Title: NADH dehydrogenase (XP_003135104.1) in Sus scrofa

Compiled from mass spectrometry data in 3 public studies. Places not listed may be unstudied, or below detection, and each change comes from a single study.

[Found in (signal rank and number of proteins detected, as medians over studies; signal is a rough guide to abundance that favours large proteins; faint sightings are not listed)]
- heart [rank 340 of 1300 (2 studies, 270 to 400)]
- skeletal muscle [rank 930 of 1800 (2 studies, 680 to 1200)]
- skeletal muscle (upper arm) [rank 1000 of 1600 (1 study)]
- muscle satellite cells [rank 1400 of 2700 (1 study)]

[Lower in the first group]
- DMD exon 52 deletion vs wild type, younger than 1 week — skeletal muscle of domestic pigs — 2.3× (n=4)